Title: Versican core protein (VCAN), Homo sapiens [P13611] (entries 1 to 256 of 769)

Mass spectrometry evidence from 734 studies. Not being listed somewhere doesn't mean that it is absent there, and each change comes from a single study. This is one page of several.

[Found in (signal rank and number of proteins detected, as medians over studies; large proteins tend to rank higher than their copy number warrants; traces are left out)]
* motor cortex: #12 of 3000 (1 study)
* thoracic aorta: #20 of 6800 (1 study)
* lentoid bodies: #25 of 8700 (1 study)
* aortic valve: #21 of 3800 (1 study)
* NP/inner annulus fibrosus: #11 of 990 (1 study)
* inner annulus fibrosus: #11 of 970 (1 study)
* coronary artery: #11 of 880 (1 study)
* carotid artery: #13 of 1200 (2 studies, 3 to 23)
* brainstem: #24 of 4000 (1 study)
* dentate gyrus: #29 of 4900 (1 study)
* outer annulus fibrosus: #19 of 1500 (1 study)
* nucleus pulposus: #12 of 450 (2 studies, 9 to 16)
* infrarenal aorta: #30 of 2300 (1 study)
* hippocampus: #44 of 4100 (4 studies, 34 to 89)
* cardiac organoids: #50 of 5200 (2 studies, 37 to 62)
* mitral valve: #42 of 3000 (1 study)
* white matter: #36 of 2000 (6 studies, 22 to 67)
* pancreatic stroma: #37 of 2000 (1 study)
* CA1 region of hippocampus: #65 of 5300 (1 study)
* brain: #56 of 3800 (7 studies, 24 to 150)
* olfactory bulb: #50 of 3000 (2 studies, 27 to 74)
* pancreatic tumor stroma: #41 of 1900 (1 study)
* entorhinal cortex: #77 of 4800 (1 study)
* pancreatic tumor: #82 of 5100 (4 studies, 24 to 97)
* medulla oblongata: #65 of 2900 (1 study)
* amygdala: #50 of 1700 (1 study)
* carotid atherosclerotic plaque: #68 of 3000 (2 studies, 50 to 85)
* femoral artery: #76 of 3600 (1 study)
* choroid plexus organoids: #110 of 6300 (1 study)
* medulla-derived Silk-Ovarioids: #33 of 580 (1 study)
* iPSC-derived cardioids: #100 of 4600 (1 study)
* perirhinal cortex: #100 of 4900 (1 study)
* temporal cortex: #100 of 4800 (2 studies, 82 to 130)
* sensorimotor cortex: #87 of 3200 (1 study)
* lymph: #25 of 250 (1 study)
* middle temporal gyrus: #91 of 3200 (1 study)
* parietal cortex: #100 of 3700 (1 study)
* frontal cortex: #100 of 3500 (6 studies, 55 to 180)
* 3D bone model: #110 of 3300 (1 study)
* intervertebral disc: #50 of 750 (2 studies, 28 to 73)
* cerebellum: #110 of 3700 (5 studies, 38 to 420)
* occipital cortex: #120 of 3800 (1 study)
* cortex-derived Silk-Ovarioids: #49 of 580 (1 study)
* synovial membrane: #170 of 7000 (1 study)
* dorsolateral prefrontal cortex: #110 of 2800 (1 study)
* cerebral cortex: #140 of 4600 (6 studies, 33 to 280)
* umbilical artery: #49 of 500 (1 study)
* temporal lobe: #140 of 3800 (1 study)
* ovarian carcinoma: #150 of 4400 (1 study)
* amnion: #110 of 2100 (1 study)
* arterial media: #65 of 670 (1 study)
* annulus fibrosus: #26 of 100 (1 study)
* left atrium: #190 of 5300 (1 study)
* vitreous humor: #69 of 640 (3 studies, 59 to 99)
* palmar fascia: #37 of 160 (1 study)
* fibroblastic foci: #130 of 2000 (2 studies, 74 to 190)
* striatum: #89 of 840 (1 study)
* meninges: #170 of 2800 (2 studies, 150 to 200)
* renal proximal tubular epithelial cells: #290 of 7500 (1 study)
* pancreatic neuroendocrine neoplasm: #280 of 7000 (1 study)
* renal proximal tubular epithelial cells (Homo sapiens with BK polyomavirus): #320 of 7500 (1 study)
* substantia nigra: #210 of 3200 (4 studies, 83 to 380)
* hESC-derived organoids: #320 of 7200 (1 study)
* brain parenchyma: #98 of 570 (1 study)
* follicular fluid: #100 of 590 (2 studies, 92 to 110)
* liver metastasis: #350 of 7000 (1 study)
* pancreatic tumor epithelium: #240 of 3200 (1 study)
* high-grade glioma: #250 of 3500 (2 studies, 73 to 420)
* breast tumor: #230 of 2900 (7 studies, 71 to 540)
* left atrial appendage: #200 of 2200 (1 study)
* occipital artery: #290 of 4200 (1 study)
* brain capillary: #90 of 390 (1 study)
* subplate: #130 of 830 (1 study)
* hippocampal graft (Homo sapiens with Mus musculus): #400 of 7600 (1 study)
* exocrine pancreas parenchyma: #230 of 2500 (1 study)
* dermis: #200 of 1800 (2 studies, 140 to 250)
* cerebellar cortex: #170 of 1100 (2 studies, 52 to 290)
* tooth dentine: #55 of 120 (1 study)
* nasal mucosa: #250 of 2400 (2 studies, 180 to 320)
* midbrain organoids: #340 of 4400 (2 studies, 89 to 590)
* metastatic pancreatic ductal adenocarcinoma tumor: #430 of 7000 (1 study)
* pleura: #380 of 5500 (1 study)
* lymph node perfusate: #200 of 1500 (1 study)
* temporal artery: #340 of 4200 (1 study)
* articular cartilage: #140 of 630 (3 studies, 110 to 600)
* kidney organoids: #340 of 3800 (2 studies, 270 to 400)
* right atrial appendage: #360 of 3900 (1 study)
* proximal tubular epithelial cells: #460 of 6400 (1 study)
* placenta: #230 of 1500 (2 studies, 120 to 340)
* endometrium: #380 of 4000 (1 study)
* stem cell-derived cardiomyocyte aggregates: #380 of 4000 (1 study)
* abdominal aorta: #150 of 600 (1 study)
* olfactory mucosa: #360 of 3300 (1 study)
* anus: #320 of 2600 (1 study)
* AsPC-1 cells: #440 of 4600 (2 studies, 220 to 650)
* cardiac microtissue: #370 of 3300 (1 study)
* dental pulp: #190 of 870 (1 study)
* glioblastoma: #430 of 4300 (6 studies, 130 to 4800)
* spinal cord: #190 of 820 (1 study)
* valve interstitial cells: #570 of 7600 (1 study)
* bile duct: #340 of 2800 (2 studies, 250 to 440)
* skull: #440 of 4200 (2 studies, 120 to 750)
* RMG-1 cells: #340 of 2500 (1 study)
* dorsal subventricular zone: #190 of 770 (1 study)
* placental villi: #390 of 3200 (1 study)
* ovarian tumor: #590 of 7300 (3 studies, 250 to 1300)
* gastric tumor stroma: #270 of 1500 (1 study)
* cerebral arteries: #150 of 430 (1 study)
* prefrontal cortex: #290 of 1600 (3 studies, 64 to 290)
* brain organoids (Homo sapiens with Oropouche virus): #520 of 5200 (1 study)
* lung tumor: #500 of 4700 (5 studies, 390 to 750)
* mural thrombus: #300 of 1700 (1 study)
* kidney tubular epithelial cells: #700 of 9200 (1 study)
* placental villi (Homo sapiens with Zika virus): #420 of 3200 (1 study)
* lateral ganglionic eminence: #210 of 770 (1 study)
* breast: #360 of 2300 (6 studies, 130 to 480)
* brainstem organoids: #420 of 3000 (1 study)
* Purkinje cells: #450 of 3400 (1 study)
* right atrium: #560 of 5200 (2 studies, 350 to 760)
* muscle-tendon tissue: #420 of 3000 (1 study)
* chorionic villi: #220 of 770 (1 study)
* amniotic fluid: #330 of 1700 (2 studies, 320 to 340)
* oral squamous cell carcinoma: #540 of 4600 (1 study)
* iPSC-derived midbrain progenitor cells: #660 of 6700 (1 study)
* urinary bladder: #550 of 4600 (1 study)
* tumor: #650 of 6200 (1 study)
* osteoblasts: #720 of 7100 (1 study)
* cerebellar white matter: #260 of 890 (1 study)
* coronary artery endothelial cells: #600 of 4700 (3 studies, 590 to 1300)
* SW1710 cells: #440 of 2500 (1 study)
* A549-hACE2 cells: #730 of 6700 (1 study)
* interventricular septum: #660 of 5400 (1 study)
* heart: #450 of 2400 (6 studies, 250 to 690)
* meningioma: #430 of 2100 (1 study)
* thyroid gland: #580 of 4000 (3 studies, 540 to 650)
* jaw bone: #130 of 190 (1 study)
* medial ganglionic eminence: #260 of 760 (1 study)
* lung adenocarcinoma: #650 of 4800 (2 studies, 260 to 1000)
* cerebrospinal fluid: #270 of 820 (26 studies, middle half 240 to 340)
* lung fibroblasts on scaffold: #190 of 390 (1 study)
* drain fluid: #370 of 1500 (1 study)
* teratoma: #580 of 3400 (1 study)
* iPSC-derived cardiac cells: #830 of 6800 (1 study)
* intervertebral disc (Homo sapiens with Mycobacterium tuberculosis): #380 of 1400 (1 study)
* synovial fluid: #200 of 400 (2 studies, 180 to 230)
* skin: #460 of 2000 (13 studies, middle half 250 to 540)
* left ventricle myocardium: #530 of 2700 (3 studies, 400 to 1400)
* SK-N-SH cells (Homo sapiens with Severe acute respiratory syndrome coronavirus 2): #710 of 4600 (1 study)
* hTERT RPE-1 cells: #890 of 7100 (3 studies, 330 to 1500)
* colorectal tumor: #690 of 4000 (5 studies, 420 to 2000)
* A549-hACE2 cells (Homo sapiens with Severe acute respiratory syndrome coronavirus 2): #900 of 6700 (1 study)
* 1411H cells: #500 of 2100 (1 study)
* sural nerve: #340 of 920 (1 study)
* blood outgrowth endothelial cells: #1000 of 8300 (1 study)
* iPSC-derived endothelial cells: #940 of 6700 (1 study)
* frontal lobe: #630 of 3000 (1 study)
* glioblastoma tumor: #650 of 3100 (1 study)
* colon: #790 of 4300 (9 studies, middle half 710 to 1000)
* hepatic progenitor cells: #700 of 3400 (1 study)
* rectal cancer: #760 of 4000 (1 study)
* OVSAHO cells: #860 of 5000 (1 study)
* mammary gland: #380 of 950 (1 study)
* mature scar: #460 of 1400 (1 study)
* astrocytes (Homo sapiens with Severe acute respiratory syndrome coronavirus 2): #920 of 5600 (1 study)
* H9 embryonic stem cells: #840 of 4600 (1 study)
* astrocytes (Homo sapiens with Human immunodeficiency virus 1 with Severe acute respiratory syndrome coronavirus 2): #930 of 5600 (1 study)
* wound fluid: #350 of 750 (1 study)
* NIH:OVCAR-3 cells: #900 of 4900 (1 study)
* lung: #720 of 3200 (8 studies, middle half 670 to 940)
* foreskin fibroblasts: #1100 of 7200 (1 study)
* placenta barrier model: #1100 of 7000 (1 study)
* melanoma: #1000 of 6100 (2 studies, 880 to 1200)
* liver spheroids: #1000 of 5900 (1 study)
* cerebral organoids: #1100 of 5700 (8 studies, middle half 420 to 1200)
* kidney: #840 of 3600 (6 studies, 340 to 1900)
* SK-OV-3 cells: #890 of 3900 (3 studies, 430 to 1900)
* prostate: #720 of 2500 (3 studies, 480 to 2300)
* sonicate fluid: #620 of 1900 (2 studies, 460 to 790)
* osteosarcoma cells: #1200 of 7100 (1 study)
* gingiva: #550 of 1400 (1 study)
* uterine fluid: #720 of 2400 (1 study)
* breast lobules: #440 of 900 (1 study)
* aqueous humor: #410 of 740 (6 studies, 290 to 480)
* adrenal medulla: #740 of 2400 (1 study)
* cardiac fibroblasts: #850 of 3200 (2 studies, 220 to 1500)
* trigeminal ganglion: #730 of 2300 (1 study)
* left ventricle: #1100 of 5000 (5 studies, 440 to 2000)
* myospheres: #760 of 2500 (1 study)
* RPTEC/TERT1 cells: #890 of 3300 (2 studies, 350 to 1400)
* head and neck squamous cell carcinoma tumor: #1500 of 9200 (1 study)
* medulloblastoma tumor: #1400 of 8300 (1 study)
* urine: #680 of 1900 (6 studies, 440 to 1500)
* epithelium overlying fibroblastic foci: #780 of 2500 (1 study)
* surgical drain fluid: #650 of 1700 (1 study)
* adrenal gland: #1300 of 6300 (3 studies, 320 to 2600)
* uterosacral ligament: #480 of 870 (1 study)
* dental pulp stem cells: #1100 of 4400 (1 study)
* 786-O cells: #770 of 2200 (1 study)
* pelvis: #1200 of 5400 (1 study)
* pancreas: #1200 of 5500 (4 studies, 530 to 1800)
* metastatic tumor: #770 of 2100 (1 study)
* dermal fibroblasts: #1300 of 5700 (6 studies, 950 to 2300)
* lymph node: #760 of 2000 (1 study)
* dermal interstitial fluid: #510 of 900 (1 study)
* skull bone marrow: #1100 of 4300 (1 study)
* myocardium: #910 of 2800 (1 study)
* HK-2 cells (Homo sapiens with Severe acute respiratory syndrome coronavirus 2): #1100 of 4300 (1 study)
* subcutaneous adipose tissue: #1100 of 3900 (3 studies, 390 to 1600)
* RCC4 cells: #1400 of 6300 (1 study)
* colon submucosa/wall: #940 of 3000 (1 study)
* iPSC-derived astrocytes: #1400 of 6900 (3 studies, 1400 to 1500)
* peripheral blood mononuclear cells: #1400 of 6100 (4 studies, 1200 to 3300)
* vertebra: #1400 of 5700 (1 study)
* skeletal muscle organoids: #540 of 920 (1 study)
* embryonic stem cells: #1500 of 6900 (5 studies, 1000 to 4000)
* visceral adipose tissue: #820 of 2000 (2 studies, 790 to 860)
* astrocytes: #1300 of 4800 (2 studies, 760 to 1800)
* embryoid bodies: #1600 of 7200 (1 study)
* induced pluripotent stem cells: #1600 of 7500 (14 studies, middle half 1100 to 2400)
* liver: #1300 of 4800 (9 studies, middle half 470 to 2800)
* medulloblastoma: #1700 of 7700 (2 studies, 1400 to 2000)
* heart left ventricle: #1100 of 3100 (5 studies, 730 to 1700)
* intestine: #970 of 2400 (2 studies, 610 to 1300)
* Caki-2 cells: #1100 of 3300 (1 study)
* HPAC cells: #1300 of 4100 (2 studies)
* skin dermal-epidermal junction: #620 of 920 (1 study)
* SUIT-2 cells: #1000 of 2300 (2 studies, 930 to 1100)
* Huh7 xenograft tumor (Homo sapiens with Mus musculus): #1400 of 4400 (1 study)
* neural stem cell spheroids: #1100 of 2600 (1 study)
* cortical organoids: #1500 of 4900 (4 studies, 170 to 2100)
* bone marrow mesenchymal stem cells: #1600 of 5500 (2 studies, 730 to 2500)
* craniopharyngioma: #1300 of 3600 (1 study)
* brown adipocytes: #1200 of 3100 (1 study)
* colon mucosa: #1400 of 3700 (4 studies, 880 to 1700)
* hCMEC/D3 cells: #1300 of 3200 (1 study)
* differentiated SH-SY5Y cells: #820 of 1300 (1 study)
* hepatocyte-like cells: #1300 of 3300 (1 study)
* soleus muscle: #1600 of 4700 (2 studies, 1300 to 1800)
* U251 cells: #1700 of 5400 (3 studies, 500 to 3900)
* A549 cells (Homo sapiens with Influenza A virus): #1900 of 6600 (2 studies, 1500 to 2300)
* pancreatic islets: #2000 of 6900 (1 study)
* Burkitt lymphoma tumor: #1700 of 4900 (1 study)
* ACHN cells: #1400 of 3400 (1 study)
* Tig120 fibroblasts: #1400 of 3500 (1 study)
* monocytes: #1300 of 3000 (3 studies, 780 to 2100)
* gastric tumor tissue immune cells: #970 of 1600 (1 study)
* telencephalic organoids: #1900 of 5900 (1 study)
* iPSC-derived cardiomyocyte differentiation culture: #1600 of 4400 (1 study)
* bronchoalveolar lavage fluid: #1100 of 2000 (1 study)
* pancreatic duct-like organoids: #1800 of 5200 (2 studies, 1100 to 2400)
* cartilage chondrocytes: #1400 of 3100 (1 study)
* hepatic stellate cells: #2000 of 6400 (1 study)
* skin fibroblasts: #1500 of 3900 (6 studies, 1200 to 2700)
* Caki-1 cells: #1400 of 3400 (1 study)
* esophagus: #1900 of 5800 (3 studies, 670 to 1900)
* oral squamous cell carcinoma tissue: #1000 of 1700 (1 study)